Immunity protein YwqK (ywqK) in Bacillus subtilis [P96723]

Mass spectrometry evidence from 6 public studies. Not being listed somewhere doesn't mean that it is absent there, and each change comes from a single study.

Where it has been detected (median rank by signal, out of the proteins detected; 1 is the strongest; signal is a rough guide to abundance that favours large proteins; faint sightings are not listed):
- pellicle biofilm [rank 980 of 2500 (1 study)]
- spores and germinating cells [rank 770 of 1500 (1 study)]
- cultured cells [rank 1100 of 1700 (4 studies, 800 to 1200)]

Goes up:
- Bacillus subtilis 168 cells grown in LB; ymcA deletion vs wild type, late exponential phase: 1.9x (n=4)